Title: TCDM_01290 (60S ribosomal export protein NMD3) in Trypanosoma cruzi

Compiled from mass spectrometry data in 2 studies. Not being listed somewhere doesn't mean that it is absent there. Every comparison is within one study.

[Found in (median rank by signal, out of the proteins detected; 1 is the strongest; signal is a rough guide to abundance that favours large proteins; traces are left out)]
• cultured cells [no. 1400 of 3400 (2 studies, 1300 to 1400)]

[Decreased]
• metacyclic trypomastigotes vs epimastigotes [Trypanosoma cruzi Sylvio X10 metacyclic trypomastigotes purified from culture vs Trypanosoma cruzi Sylvio X10 epimastigotes from axenic culture]: 4.2-fold (n=4)
• amastigotes vs epimastigotes [Trypanosoma cruzi Sylvio X10 amastigotes purified from infected H9-C2 cardiomyocyte cultures vs Trypanosoma cruzi Sylvio X10 epimastigotes from axenic culture]: 7.7-fold (n=4)
• cell-derived trypomastigotes vs epimastigotes [Trypanosoma cruzi Sylvio X10 cell culture-derived trypomastigotes from infected H9-C2 cardiomyocyte cultures vs Trypanosoma cruzi Sylvio X10 epimastigotes from axenic culture]: 2.3-fold (n=4)